Title: Collagen, type XIV, alpha 1b (col14a1b) in Danio rerio [A0A0R4IP59]

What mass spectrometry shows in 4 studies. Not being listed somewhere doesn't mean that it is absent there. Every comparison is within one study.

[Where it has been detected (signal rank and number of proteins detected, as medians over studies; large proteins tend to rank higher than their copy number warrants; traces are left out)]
- embryo	rank 440 of 1500 (1 study)
- larva	rank 720 of 3700 (2 studies, 570 to 860)
- larval trunk	rank 1500 of 5700 (1 study)